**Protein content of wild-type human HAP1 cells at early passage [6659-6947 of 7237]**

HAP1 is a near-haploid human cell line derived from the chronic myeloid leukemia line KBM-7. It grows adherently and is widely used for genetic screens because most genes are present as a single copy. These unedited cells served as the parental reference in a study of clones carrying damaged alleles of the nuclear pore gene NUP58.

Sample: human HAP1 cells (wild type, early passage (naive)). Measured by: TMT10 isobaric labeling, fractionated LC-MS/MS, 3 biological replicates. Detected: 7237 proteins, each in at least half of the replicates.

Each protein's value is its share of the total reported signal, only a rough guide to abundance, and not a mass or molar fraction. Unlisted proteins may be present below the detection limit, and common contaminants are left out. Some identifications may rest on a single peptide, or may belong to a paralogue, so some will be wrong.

Acyl-coenzyme A diphosphatase FITM2 (FITM2) [Q8N6M3]: 7.1 ppm, found in 2 of 3; Nephrocystin-3 (NPHP3) [Q7Z494]: 7.1 ppm; Zinc finger HIT domain-containing protein 1 (ZNHIT1) [O43257]: 7.1 ppm, found in 2 of 3; Vacuolar protein sorting-associated protein 54 (VPS54) [Q9P1Q0]: 7.1 ppm; Small integral membrane protein 19 (SMIM19) [Q96E16]: 7.1 ppm, found in 2 of 3; Dipeptidyl peptidase 1 (CTSC) [P53634]: 7.1 ppm, found in 2 of 3; Microphthalmia-associated transcription factor (MITF) [O75030]: 7.1 ppm, found in 2 of 3; Zinc finger protein 483 (ZNF483) [Q8TF39]: 7.1 ppm; GPI inositol-deacylase (PGAP1) [Q75T13]: 7.1 ppm, found in 2 of 3; Gamma-aminobutyric acid receptor subunit alpha-5 (GABRA5) [P31644]: 7.1 ppm; E3 ubiquitin-protein ligase RBX1 (RBX1) [P62877]: 7.1 ppm; AP-1 complex-associated regulatory protein (AP1AR) [Q63HQ0]: 7 ppm; Nuclear factor of-activated T-cells, cytoplasmic 3 (NFATC3) [H3BRS1]: 7 ppm; Induced myeloid leukemia cell differentiation protein Mcl-1 (MCL1) [Q07820]: 7 ppm; Nuclear receptor subfamily 2 group C member 1 (NR2C1) [P13056]: 7 ppm, found in 2 of 3; Fibrosin-1-like protein (FBRSL1) [Q9HCM7]: 7 ppm; TCF3 (E2A) fusion partner (In childhood Leukemia), isoform CRA_c (TFPT) [A0A024R4Q5]: 7 ppm, found in 2 of 3; Tetratricopeptide repeat protein 7A (TTC7A) [Q9ULT0]: 7 ppm, found in 2 of 3; F-box and leucine-rich repeat protein 20, isoform CRA_a (FBXL20) [J3KTA1]: 7 ppm, found in 2 of 3; Protein fantom (RPGRIP1L) [A0A087WX34]: 7 ppm; Ubiquitin carboxyl-terminal hydrolase 31 (USP31) [Q70CQ4]: 7 ppm; Signal-induced proliferation-associated 1-like protein 1 (SIPA1L1) [O43166]: 7 ppm.
Transcription factor CP2-like protein 1 (TFCP2L1) [Q9NZI6]: 7 ppm; Putative ribosome-binding factor A, mitochondrial (RBFA) [Q8N0V3]: 6.9 ppm; Follistatin-related protein 1 (FSTL1) [Q12841]: 6.9 ppm, found in 2 of 3; THAP domain-containing protein 10 (THAP10) [Q9P2Z0]: 6.9 ppm, found in 2 of 3; Distal membrane-arm assembly complex protein 1 (DMAC1) [Q96GE9]: 6.9 ppm; Transcriptional adapter 1 (TADA1) [Q96BN2]: 6.9 ppm; Serine/threonine-protein kinase SIK3 (SIK3) [H0Y4E8]: 6.9 ppm; Protein-lysine N-methyltransferase METTL10 (METTL10) [A0A087WVN1]: 6.9 ppm; rRNA methyltransferase 2, mitochondrial (E9PGN6): 6.9 ppm, found in 2 of 3; Ribonuclease P protein subunit p25 (RPP25) [Q9BUL9]: 6.9 ppm, found in 2 of 3; Sodium-dependent glucose transporter 1 (MFSD4B) [Q5TF39]: 6.9 ppm; Midkine (MDK) [E9PLM6]: 6.9 ppm, found in 2 of 3; Cyclin-dependent kinase 2-interacting protein (CINP) [H0YN33]: 6.9 ppm, found in 2 of 3; Zinc finger protein 580 (ZNF580) [Q9UK33]: 6.9 ppm, found in 2 of 3; Mediator of RNA polymerase II transcription subunit 22 (MED22) [E7EN96]: 6.9 ppm; Zinc transporter ZIP10 (SLC39A10) [Q9ULF5]: 6.9 ppm, found in 2 of 3; Ribosomal protein S6 kinase (RPS6KA5) [A0A0A0MQV2]: 6.9 ppm, found in 2 of 3; Zinc finger and SCAN domain-containing protein 29 (ZSCAN29) [Q8IWY8]: 6.9 ppm; Di-N-acetylchitobiase (CTBS) [Q01459]: 6.8 ppm, found in 2 of 3; F-box/LRR-repeat protein 8 (FBXL8) [E5RIS0]: 6.8 ppm, found in 2 of 3; Transcription factor JunD (JUND) [P17535]: 6.8 ppm; Bone morphogenetic protein receptor type-2 (BMPR2) [Q13873]: 6.8 ppm.
Cysteine-rich hydrophobic domain-containing protein 2 (CHIC2) [D6RDW7]: 6.8 ppm, found in 2 of 3; Selenide, water dikinase 2 (SEPHS2) [J3KR58]: 6.8 ppm, found in 2 of 3; Centromere protein Q (CENPQ) [Q7L2Z9]: 6.8 ppm, found in 2 of 3; Akirin-2 (AKIRIN2) [Q53H80]: 6.8 ppm, found in 2 of 3; NmrA-like family domain-containing protein 1 (NMRAL1) [I3L1Y8]: 6.8 ppm, found in 2 of 3; Peptidyl-prolyl cis-trans isomerase FKBP1B (FKBP1B) [P68106]: 6.8 ppm; Leucine-rich repeat and calponin homology domain-containing protein 1 (LRCH1) [Q9Y2L9]: 6.8 ppm, found in 2 of 3; Ras-related protein R-Ras (RRAS) [P10301]: 6.8 ppm, found in 2 of 3; Serine protease FAM111A (FAM111A) [Q96PZ2]: 6.8 ppm; Non-homologous end-joining factor 1 (NHEJ1) [H7C0G7]: 6.8 ppm; DNA-directed RNA polymerase II subunit RPB4 (POLR2D) [E9PB93]: 6.7 ppm; Vasculin-like protein 1 (GPBP1L1) [Q9HC44]: 6.7 ppm; Receptor-type tyrosine-protein phosphatase kappa (PTPRK) [E9PGC5]: 6.7 ppm; Reticulophagy regulator 3 (RETREG3) [Q86VR2]: 6.7 ppm, found in 2 of 3; SRC kinase-signaling inhibitor 1 (SRCIN1) [A0A087WVV7]: 6.7 ppm; Rho guanine nucleotide exchange factor 17 (ARHGEF17) [Q96PE2]: 6.7 ppm, found in 2 of 3; Zinc finger protein 362 (ZNF362) [Q5T0B9]: 6.7 ppm, found in 2 of 3; Beta-1,4 N-acetylgalactosaminyltransferase 1 (B4GALNT1) [Q00973]: 6.7 ppm; Mpv17-like protein (MPV17L) [Q2QL34]: 6.7 ppm, found in 2 of 3; Zinc transporter 6 (SLC30A6) [Q6NXT4]: 6.7 ppm, found in 2 of 3; Transmembrane 6 superfamily member 1 (TM6SF1) [H3BM84]: 6.7 ppm; UPF0598 protein C8orf82 (C8orf82) [Q6P1X6]: 6.7 ppm.
Ataxin-3 (ATXN3) [A0A087X1A8]: 6.6 ppm, found in 2 of 3; Mitogen-activated protein kinase kinase kinase 1 (MAP3K1) [Q13233]: 6.6 ppm; Coiled-coil domain-containing protein 57 (CCDC57) [Q2TAC2]: 6.6 ppm, found in 2 of 3; Zinc finger protein 354A (ZNF354A) [O60765]: 6.6 ppm, found in 2 of 3; Tetraspanin-31 (TSPAN31) [F8VWE0]: 6.6 ppm; Tubulin polyglutamylase complex subunit 1 (TPGS1) [Q6ZTW0]: 6.6 ppm; Dual specificity protein kinase CLK4 (CLK4) [Q9HAZ1]: 6.6 ppm, found in 2 of 3; Microsomal glutathione S-transferase 2 (MGST2) [Q99735]: 6.6 ppm; 40S ribosomal protein S15a (H3BN98): 6.6 ppm, found in 2 of 3; TBC1 domain family member 22A (TBC1D22A) [A0A0A0MRY0]: 6.6 ppm; RAB6A-GEF complex partner protein 2 (RGP1) [Q92546]: 6.5 ppm, found in 2 of 3; Palmitoyltransferase ZDHHC6 (ZDHHC6) [Q9H6R6]: 6.5 ppm, found in 2 of 3; ETS domain-containing protein Elk-1 (ELK1) [P19419]: 6.5 ppm; Thioredoxin-interacting protein (TXNIP) [Q9H3M7]: 6.5 ppm, found in 2 of 3; Androgen receptor (AR) [A0A087X1B6]: 6.5 ppm; Transcription factor SOX-15 (SOX15) [O60248]: 6.5 ppm; Ewing's tumor-associated antigen 1 (ETAA1) [Q9NY74]: 6.5 ppm; Inactive dipeptidyl peptidase 10 (DPP10) [Q8N608]: 6.5 ppm, found in 2 of 3; T-cell leukemia homeobox protein 1 (TLX1) [P31314]: 6.5 ppm; Molybdate-anion transporter (MFSD5) [F8VV69]: 6.5 ppm, found in 2 of 3; KIAA0100, isoform CRA_a (KIAA0100) [K7EQ86]: 6.5 ppm; Melanoma-associated antigen E1 (MAGEE1) [Q9HCI5]: 6.5 ppm, found in 2 of 3.
FIGNL1-interacting regulator of recombination and mitosis (FIRRM) [Q9NSG2]: 6.4 ppm; E3 ubiquitin-protein ligase MARCHF7 (MARCHF7) [Q9H992]: 6.4 ppm, found in 2 of 3; Transmembrane protein 184C (TMEM184C) [Q9NVA4]: 6.4 ppm, found in 2 of 3; TBC1 domain family member 31 (TBC1D31) [Q96DN5]: 6.4 ppm; Homeobox protein SIX4 (SIX4) [Q9UIU6]: 6.4 ppm, found in 2 of 3; Mitogen-activated protein kinase kinase kinase 15 (MAP3K15) [Q6ZN16]: 6.4 ppm, found in 2 of 3; Hydroxyacylglutathione hydrolase-like protein (HAGHL) [B4DED4]: 6.4 ppm; Transmembrane protein 134 (TMEM134) [B4E0E3]: 6.4 ppm; Synaptotagmin-2 (SYT2) [Q8N9I0]: 6.4 ppm, found in 2 of 3; Methenyltetrahydrofolate synthase domain-containing protein (MTHFSD) [H3BNE5]: 6.4 ppm, found in 2 of 3; Serine/threonine-protein phosphatase 2A regulatory subunit B'' subunit alpha (PPP2R3A) [Q06190]: 6.4 ppm; Transcription factor IIIA (GTF3A) [B7ZBK4]: 6.3 ppm, found in 2 of 3; Uncharacterized protein (H7C1W4): 6.3 ppm, found in 2 of 3; Josephin-1 (JOSD1) [B0QY55]: 6.3 ppm, found in 2 of 3; Actin-binding protein WASF3 (WASF3) [Q9UPY6]: 6.3 ppm; Multivesicular body subunit 12B (MVB12B) [Q9H7P6]: 6.3 ppm; Homeobox protein HMX3 (HMX3) [A6NHT5]: 6.2 ppm, found in 2 of 3; Frizzled-6 (FZD6) [O60353]: 6.2 ppm, found in 2 of 3; Baculoviral IAP repeat-containing protein 5 (BIRC5) [A0A0B4J1S3]: 6.2 ppm, found in 2 of 3; Death-associated protein kinase 2 (DAPK2) [A0A0A6YYK9]: 6.2 ppm, found in 2 of 3; Steroid hormone receptor ERR1 (ESRRA) [P11474]: 6.2 ppm, found in 2 of 3; Glial fibrillary acidic protein (GFAP) [P14136]: 6.2 ppm, found in 2 of 3.
Zinc finger protein 740 (ZNF740) [Q8NDX6]: 6.2 ppm, found in 2 of 3; Kelch domain-containing protein 3 (KLHDC3) [E7ERR0]: 6.2 ppm, found in 2 of 3; Mitochondrial import inner membrane translocase subunit Tim17-A (TIMM17A) [Q99595]: 6.2 ppm, found in 2 of 3; Glutathione hydrolase 7 (GGT7) [Q9UJ14]: 6.2 ppm; Protein YIPF5 (YIPF5) [Q969M3]: 6.2 ppm; Microtubule-associated tumor suppressor 1 (MTUS1) [Q9ULD2]: 6.2 ppm, found in 2 of 3; Serine/threonine-protein phosphatase CPPED1 (CPPED1) [Q9BRF8]: 6.2 ppm, found in 2 of 3; Ribitol 5-phosphate transferase FKRP (FKRP) [Q9H9S5]: 6.2 ppm, found in 2 of 3; Angiomotin-like protein 2 (AMOTL2) [Q9Y2J4]: 6.1 ppm; Zinc finger TRAF-type-containing protein 1 (ZFTRAF1) [P0DTL6]: 6.1 ppm, found in 2 of 3; Guanine nucleotide-binding protein subunit alpha-12 (GNA12) [Q03113]: 6.1 ppm, found in 2 of 3; Neuronal membrane glycoprotein M6-a (GPM6A) [P51674]: 6.1 ppm; Leucine-rich repeat-containing protein 49 (LRRC49) [Q8IUZ0]: 6.1 ppm, found in 2 of 3; Methylmalonic aciduria type A protein, mitochondrial (MMAA) [D6RIS5]: 6.1 ppm, found in 2 of 3; ERC protein 2 (ERC2) [O15083]: 6.1 ppm, found in 2 of 3; Transmembrane protein 164 (TMEM164) [Q5U3C3]: 6.1 ppm, found in 2 of 3; Protein FAM219B (FAM219B) [H3BM86]: 6.1 ppm; Phosphatidylinositol-glycan biosynthesis class X protein (PIGX) [C9JF71]: 6.1 ppm, found in 2 of 3; Intraflagellar transport protein 122 homolog (IFT122) [Q9HBG6]: 6.1 ppm; E3 ubiquitin-protein ligase PPP1R11 (PPP1R11) [O60927]: 6.1 ppm; Reticulon 4 receptor-like 2, isoform CRA_a (RTN4RL2) [G3V1D7]: 6.1 ppm; Ral guanine nucleotide dissociation stimulator-like 2 (RGL2) [O15211]: 6 ppm.
Major facilitator superfamily domain-containing protein 9 (MFSD9) [Q8NBP5]: 6 ppm; Histone chaperone ASF1A (ASF1A) [Q9Y294]: 6 ppm, found in 2 of 3; Retinoic acid receptor RXR-beta (RXRB) [P28702]: 6 ppm; E3 ubiquitin-protein ligase SMURF2 (SMURF2) [Q9HAU4]: 6 ppm, found in 2 of 3; Transcription factor MafF (MAFF) [B0QY70]: 6 ppm, found in 2 of 3; Zinc finger CCHC domain-containing protein 2 (ZCCHC2) [K7ESN2]: 6 ppm, found in 2 of 3; FHF complex subunit HOOK-interacting protein 2B (FHIP2B) [Q86V87]: 6 ppm, found in 2 of 3; Transcription factor E4F1 (E4F1) [H3BUJ7]: 6 ppm, found in 2 of 3; Glycerol-3-phosphate acyltransferase 4 (GPAT4) [Q86UL3]: 6 ppm, found in 2 of 3; Histidine protein methyltransferase 1 homolog (METTL18) [O95568]: 6 ppm, found in 2 of 3; Novel acetylcholine receptor chaperone (TMEM35A) [Q53FP2]: 6 ppm; Nuclear envelope pore membrane protein POM 121 (POM121) [Q96HA1]: 6 ppm, found in 2 of 3; Plasma membrane calcium-transporting ATPase 2 (ATP2B2) [H0Y7S3]: 6 ppm, found in 2 of 3; Protein FAM200C (FAM200C) [Q8IZ13]: 6 ppm, found in 2 of 3; Ankyrin repeat domain-containing protein 40 (ANKRD40) [Q6AI12]: 6 ppm, found in 2 of 3; Copper transport protein ATOX1 (ATOX1) [E5RGN3]: 6 ppm; Rho GTPase-activating protein 44 (ARHGAP44) [Q17R89]: 5.9 ppm, found in 2 of 3; Apoptosis-resistant E3 ubiquitin protein ligase 1 (AREL1) [G3V506]: 5.9 ppm; Nitrogen permease regulator 3-like protein (NPRL3) [B7Z6Q0]: 5.9 ppm; Pleckstrin homology domain-containing family A member 1 (PLEKHA1) [Q5RGS4]: 5.9 ppm, found in 2 of 3; Coiled-coil domain-containing protein 120 (CCDC120) [Q96HB5]: 5.9 ppm, found in 2 of 3; Endonuclease 8-like 1 (NEIL1) [H3BM98]: 5.9 ppm.
Protein EFR3 homolog B (EFR3B) [E7ESK9]: 5.9 ppm; Small nuclear ribonucleoprotein E (SNRPE) [P62304]: 5.8 ppm; Peroxisomal leader peptide-processing protease (TYSND1) [Q2T9J0]: 5.8 ppm, found in 2 of 3; Protein jagged-1 (JAG1) [P78504]: 5.8 ppm, found in 2 of 3; DNA-directed RNA polymerase III subunit RPC8 (POLR3H) [E7ERZ2]: 5.8 ppm, found in 2 of 3; Large ribosomal subunit protein mL55 (MRPL55) [Q7Z7F7]: 5.8 ppm; Volume-regulated anion channel subunit LRRC8E (LRRC8E) [Q6NSJ5]: 5.8 ppm, found in 2 of 3; RNA 2'-O-methyltransferase FBLL1 (FBLL1) [A6NHQ2]: 5.8 ppm, found in 2 of 3; LIM domain-containing protein ajuba (AJUBA) [Q96IF1]: 5.8 ppm; E3 SUMO-protein ligase KIAA1586 (KIAA1586) [F5H2N6]: 5.8 ppm, found in 2 of 3; Centriolin (CNTRL) [Q7Z7A1]: 5.8 ppm, found in 2 of 3; N-acetylglucosamine-1-phosphotransferase subunit gamma (GNPTG) [H0YEA7]: 5.7 ppm, found in 2 of 3; Coiled-coil domain-containing protein 14 (CCDC14) [A0A0A0MR27]: 5.7 ppm; Receptor-type tyrosine-protein phosphatase N2 (PTPRN2) [A0A0A0MSD7]: 5.7 ppm, found in 2 of 3; Mothers against decapentaplegic homolog 1 (SMAD1) [Q15797]: 5.7 ppm, found in 2 of 3; DNA excision repair protein ERCC-8 (ERCC8) [Q13216]: 5.6 ppm; Neurogenic locus notch homolog protein 3 (NOTCH3) [Q9UM47]: 5.6 ppm, found in 2 of 3; Protein ARV1 (ARV1) [A0A0A0MRI7]: 5.6 ppm, found in 2 of 3; Glutaredoxin-related protein 5, mitochondrial (GLRX5) [Q86SX6]: 5.6 ppm; Rhomboid domain-containing protein 2 (RHBDD2) [Q6NTF9]: 5.6 ppm; MAWD binding protein, isoform CRA_d (PBLD) [A0A0C4DFS0]: 5.6 ppm, found in 2 of 3; Inactive histone-lysine N-methyltransferase 2E (KMT2E) [Q8IZD2]: 5.6 ppm, found in 2 of 3.
MRN complex-interacting protein (MRNIP) [Q6NTE8]: 5.6 ppm; Alpha- and gamma-adaptin-binding protein p34 (AAGAB) [Q6PD74]: 5.5 ppm; Sorbin and SH3 domain-containing protein 1 (SORBS1) [Q9BX66]: 5.5 ppm; Cilia- and flagella-associated protein 418 (CFAP418) [Q96NL8]: 5.5 ppm, found in 2 of 3; Lysine-specific demethylase 5B (KDM5B) [Q9UGL1]: 5.5 ppm; Speckle-type POZ protein (SPOP) [O43791]: 5.5 ppm, found in 2 of 3; PDZ domain-containing protein GIPC3 (GIPC3) [Q8TF64]: 5.5 ppm, found in 2 of 3; Rho guanine nucleotide exchange factor 37 (ARHGEF37) [A1IGU5]: 5.5 ppm, found in 2 of 3; WD repeat domain-containing protein 83 (WDR83) [Q9BRX9]: 5.5 ppm; Phosphoinositide 3-kinase adapter protein 1 (PIK3AP1) [Q6ZUJ8]: 5.4 ppm, found in 2 of 3; Chloride channel protein 2 (CLCN2) [P51788]: 5.4 ppm, found in 2 of 3; Zinc finger protein 746 (ZNF746) [Q6NUN9]: 5.4 ppm, found in 2 of 3; Protein WWC3 (WWC3) [Q9ULE0]: 5.4 ppm, found in 2 of 3; DNA (cytosine-5)-methyltransferase 3A (DNMT3A) [Q9Y6K1]: 5.4 ppm; Zinc finger protein 652 (ZNF652) [D6RF85]: 5.4 ppm, found in 2 of 3; Periplakin (PPL) [K7EKI8]: 5.4 ppm; Receptor expression-enhancing protein (REEP3) [A0A0U1RR85]: 5.4 ppm, found in 2 of 3; PRKCA-binding protein (PICK1) [Q9NRD5]: 5.4 ppm; E3 ubiquitin-protein ligase MIB2 (MIB2) [D6RAZ0]: 5.4 ppm; Dachshund homolog 2 (DACH2) [D6REJ4]: 5.4 ppm; Thymidine phosphorylase (TYMP) [C9JGI3]: 5.3 ppm, found in 2 of 3; Cerebellar degeneration-related protein 2 (CDR2) [Q01850]: 5.3 ppm, found in 2 of 3.
Protein C3orf33 (C3orf33) [Q6P1S2]: 5.3 ppm, found in 2 of 3; F-BAR and double SH3 domains protein 1 (FCHSD1) [E5RGB1]: 5.3 ppm, found in 2 of 3; Mitoferrin-2 (SLC25A28) [Q96A46]: 5.3 ppm, found in 2 of 3; Protein YIPF4 (YIPF4) [H7C0D5]: 5.3 ppm, found in 2 of 3; MTSS1-like protein (MTSS1L) [A0A087WXN9]: 5.3 ppm; WW domain-binding protein 4 (WBP4) [O75554]: 5.3 ppm, found in 2 of 3; tRNA (carboxymethyluridine(34)-5-O)-methyltransferase ALKBH8 (ALKBH8) [Q96BT7]: 5.3 ppm, found in 2 of 3; Evolutionarily conserved signaling intermediate in Toll pathway, mitochondrial (ECSIT) [Q9BQ95]: 5.3 ppm, found in 2 of 3; Chromosome 10 open reading frame 61 (TCTN3) [A0A0C4DFN5]: 5.2 ppm, found in 2 of 3; F-box/LRR-repeat protein 2 (FBXL2) [Q9UKC9]: 5.2 ppm, found in 2 of 3; KATNB1-like protein 1 (KATNBL1) [Q9H079]: 5.2 ppm; Trafficking kinesin-binding protein 1 (TRAK1) [A0A087X0N0]: 5.2 ppm; E3 ubiquitin-protein ligase TRIM58 (TRIM58) [Q8NG06]: 5.2 ppm, found in 2 of 3; X-linked retinitis pigmentosa GTPase regulator (RPGR) [Q92834]: 5.2 ppm, found in 2 of 3; Pleckstrin homology domain-containing family G member 2 (PLEKHG2) [H7BXC7]: 5.2 ppm, found in 2 of 3; Transcription elongation factor A protein 2 (TCEA2) [Q15560]: 5.2 ppm, found in 2 of 3; U6 snRNA (guanine-N(2))-methyltransferase THUMPD2 (THUMPD2) [Q9BTF0]: 5.2 ppm, found in 2 of 3; Retinol dehydrogenase 10 (RDH10) [Q8IZV5]: 5.2 ppm, found in 2 of 3; LIM domain kinase 1 (LIMK1) [E9PC47]: 5.1 ppm, found in 2 of 3; Ribosomal protein S6 kinase delta-1 (RPS6KC1) [Q96S38]: 5.1 ppm, found in 2 of 3; Adenylate cyclase type 3 (ADCY3) [A0A0A0MSC1]: 5.1 ppm, found in 2 of 3; Ras association domain-containing protein 1 (RASSF1) [Q9NS23]: 5.1 ppm, found in 2 of 3.
BEN domain-containing protein 7 (BEND7) [Q8N7W2]: 5 ppm; Uncharacterized protein C5orf34 (C5orf34) [Q96MH7]: 5 ppm, found in 2 of 3; F-box only protein 42 (FBXO42) [Q6P3S6]: 5 ppm, found in 2 of 3; Cyclin-dependent kinase 19 (CDK19) [Q9BWU1]: 5 ppm, found in 2 of 3; Protein-associating with the carboxyl-terminal domain of ezrin (SCYL3) [Q8IZE3]: 5 ppm, found in 2 of 3; Breast cancer metastasis-suppressor 1-like protein (BRMS1L) [H0YHD0]: 5 ppm, found in 2 of 3; Centromere protein P (CENPP) [Q6IPU0]: 5 ppm, found in 2 of 3; Mitochondrial fission regulator 1-like (MTFR1L) [C9JF50]: 5 ppm, found in 2 of 3; Nicotinamide/nicotinic acid mononucleotide adenylyltransferase 3 (NMNAT3) [Q96T66]: 5 ppm, found in 2 of 3; Intraflagellar transport protein 140 homolog (IFT140) [Q96RY7]: 5 ppm, found in 2 of 3; Mothers against decapentaplegic homolog 9 (SMAD9) [O15198]: 4.9 ppm, found in 2 of 3; Myocyte-specific enhancer factor 2A (MEF2A) [Q02078]: 4.9 ppm, found in 2 of 3; E3 ubiquitin-protein ligase RNF170 (RNF170) [Q96K19]: 4.9 ppm, found in 2 of 3; TNF receptor-associated factor 5 (TRAF5) [O00463]: 4.9 ppm, found in 2 of 3; Sialidase-3 (NEU3) [Q9UQ49]: 4.9 ppm, found in 2 of 3; Transmembrane protein 9B (TMEM9B) [Q9NQ34]: 4.9 ppm, found in 2 of 3; Calpain-6 (CAPN6) [Q9Y6Q1]: 4.9 ppm; Carboxy-terminal domain RNA polymerase II polypeptide A small phosphatase 1 (CTDSP1) [Q9GZU7]: 4.9 ppm, found in 2 of 3; Tetratricopeptide repeat protein 9A (TTC9) [Q92623]: 4.9 ppm; ATP-dependent DNA helicase PIF1 (PIF1) [Q9H611]: 4.9 ppm, found in 2 of 3; Microtubule-associated protein 2 (MAP2) [P11137]: 4.9 ppm; Zinc finger protein 385A (ZNF385A) [Q96PM9]: 4.8 ppm.
GDNF-inducible zinc finger protein 1 (GZF1) [Q9H116]: 4.8 ppm; Zinc finger protein 777 (ZNF777) [Q9ULD5]: 4.8 ppm; Serine/threonine-protein phosphatase 2B catalytic subunit beta isoform (PPP3CB) [P16298]: 4.8 ppm; Nuclear transcription factor Y subunit beta (NFYB) [F8VSL3]: 4.8 ppm, found in 2 of 3; Zinc finger protein Pegasus (IKZF5) [Q9H5V7]: 4.8 ppm, found in 2 of 3; Seizure 6-like protein 2 (SEZ6L2) [A0A087WYL5]: 4.8 ppm, found in 2 of 3; Zinc finger MIZ domain-containing protein 1 (ZMIZ1) [Q9ULJ6]: 4.8 ppm; Glutamate receptor-interacting protein 1 (GRIP1) [Q9Y3R0]: 4.8 ppm; Phosphatidylinositol-3,5-bisphosphate 3-phosphatase MTMR8 (MTMR8) [Q96EF0]: 4.8 ppm, found in 2 of 3; Polyamine-modulated factor 1 (PMF1) [Q6P1K2]: 4.8 ppm, found in 2 of 3; E3 ubiquitin-protein ligase MARCHF6 (MARCHF6) [O60337]: 4.8 ppm, found in 2 of 3; CDK5 and ABL1 enzyme substrate 2 (CABLES2) [Q9BTV7]: 4.8 ppm, found in 2 of 3; Tuftelin (TUFT1) [Q9NNX1]: 4.8 ppm; TBC1 domain family member 1 (TBC1D1) [H0Y8P0]: 4.8 ppm, found in 2 of 3; Alpha/beta hydrolase domain-containing protein 17C (ABHD17C) [Q6PCB6]: 4.7 ppm, found in 2 of 3; Protein NATD1 (NATD1) [Q8N6N6]: 4.7 ppm, found in 2 of 3; Zinc finger and BTB domain-containing protein 9 (ZBTB9) [Q96C00]: 4.7 ppm, found in 2 of 3; Spermatogenesis-associated protein 33 (SPATA33) [A0A087WYH0]: 4.7 ppm, found in 2 of 3; COBW domain-containing protein 3 (ZNG1C) [A0A087WWG3]: 4.7 ppm, found in 2 of 3; Zinc finger protein 597 (ZNF597) [Q96LX8]: 4.7 ppm, found in 2 of 3; Nuclear transcription factor Y subunit alpha (NFYA) [P23511]: 4.7 ppm; Protein lifeguard 3 (TMBIM1) [B4DUD2]: 4.7 ppm, found in 2 of 3.
CMP-N-acetylneuraminate-beta-galactosamide-alpha-2,3-sialyltransferase 4 (ST3GAL4) [Q11206]: 4.7 ppm, found in 2 of 3; Coiled-coil domain-containing protein 97 (CCDC97) [Q96F63]: 4.7 ppm, found in 2 of 3; cGMP-inhibited 3',5'-cyclic phosphodiesterase 3B (PDE3B) [Q13370]: 4.6 ppm, found in 2 of 3; Methyltransferase-like protein 4 (METTL4) [J3KNJ7]: 4.6 ppm; N-acetyltransferase ESCO1 (ESCO1) [Q5FWF5]: 4.6 ppm; Small nuclear ribonucleoprotein F (SNRPF) [P62306]: 4.6 ppm; Transmembrane protein 62 (TMEM62) [H3BVF7]: 4.6 ppm, found in 2 of 3; Peroxisome biogenesis factor 10 (PEX10) [D6RBB0]: 4.6 ppm, found in 2 of 3; Cyclin-dependent kinase inhibitor 2A (CDKN2A) [A0A0A0MRI0]: 4.6 ppm; WD repeat-containing protein 25 (WDR25) [H0YJW0]: 4.6 ppm, found in 2 of 3; Transmembrane and coiled-coil domain-containing protein 6 (TMCO6) [Q96DC7]: 4.6 ppm, found in 2 of 3; Equilibrative nucleoside transporter 2 (SLC29A2) [Q14542]: 4.6 ppm, found in 2 of 3; Protein FAM136A (FAM136A) [C9J2Y4]: 4.6 ppm, found in 2 of 3; CREB-regulated transcription coactivator 2 (CRTC2) [Q53ET0]: 4.6 ppm; Cryptochrome-1 (CRY1) [Q16526]: 4.5 ppm, found in 2 of 3; Acetylcholinesterase (ACHE) [P22303]: 4.5 ppm; Crossover junction endonuclease MUS81 (MUS81) [E9PRI1]: 4.5 ppm, found in 2 of 3; Proline-rich protein 3 (PRR3) [P79522]: 4.5 ppm, found in 2 of 3; Cyclic AMP-dependent transcription factor ATF-2 (ATF2) [B8ZZU6]: 4.5 ppm, found in 2 of 3; Mitochondrial protein C2orf69 (C2orf69) [Q8N8R5]: 4.5 ppm; Syndecan-1 (SDC1) [P18827]: 4.5 ppm; PWWP domain-containing protein 2A (PWWP2A) [Q96N64]: 4.5 ppm, found in 2 of 3.
Transient receptor potential cation channel subfamily M member 7 (TRPM7) [H0YLN8]: 4.4 ppm, found in 2 of 3; Ski-like protein (SKIL) [P12757]: 4.4 ppm, found in 2 of 3; Apolipoprotein L2 (APOL2) [J3KQL8]: 4.4 ppm, found in 2 of 3.